# Equus caballus Myocilin (MYOC)

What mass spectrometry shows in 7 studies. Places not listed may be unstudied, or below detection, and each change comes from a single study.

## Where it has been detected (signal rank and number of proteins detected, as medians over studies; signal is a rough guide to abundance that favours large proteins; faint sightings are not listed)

• superficial digital flexor tendon — no. 45 of 4600 (1 study)
• common digital extensor tendon — no. 49 of 3800 (1 study)
• deep digital flexor tendon — no. 56 of 3900 (1 study)
• synovial fluid — no. 230 of 670 (1 study)
• articular cartilage — no. 630 of 3000 (1 study)
• right ventricle — no. 1200 of 4600 (1 study)
• left ventricle — no. 1300 of 3600 (2 studies, 1200 to 1500)
• left atrium — no. 1500 of 3100 (3 studies, 1100 to 1800)
• right atrium — no. 1700 of 3900 (2 studies, 1700 to 1800)

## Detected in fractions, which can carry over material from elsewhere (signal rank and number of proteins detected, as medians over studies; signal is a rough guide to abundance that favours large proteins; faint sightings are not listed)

• blood plasma, depleted of abundant proteins — no. 240 of 930 (1 study)